## C3H1-type domain-containing protein (TCDM_04558), Trypanosoma cruzi

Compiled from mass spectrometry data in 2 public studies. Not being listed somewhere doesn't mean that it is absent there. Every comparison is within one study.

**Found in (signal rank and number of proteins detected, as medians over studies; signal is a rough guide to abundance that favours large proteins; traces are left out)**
* cultured cells (Trypanosoma cruzi with Rattus norvegicus) [rank 1500 of 3100 (1 study)]
* cultured cells [rank 2100 of 3400 (2 studies, 1800 to 2400)]

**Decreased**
* Trypanosoma cruzi Sylvio X10 metacyclic trypomastigotes purified from culture vs Trypanosoma cruzi Sylvio X10 epimastigotes from axenic culture; metacyclic trypomastigotes vs epimastigotes: 1.6× (n=4)